== Transmembrane protein 107 (ENSRNOG00000067865) in Rattus norvegicus [A0A8I5Y9H0] ==

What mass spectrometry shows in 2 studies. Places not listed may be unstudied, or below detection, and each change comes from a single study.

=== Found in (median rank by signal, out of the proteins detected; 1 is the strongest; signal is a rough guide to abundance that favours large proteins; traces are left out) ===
- bone marrow mesenchymal stromal cells: #190 of 7300 (1 study)
- lung: #400 of 5100 (1 study)
- skeletal muscle: #410 of 3400 (1 study)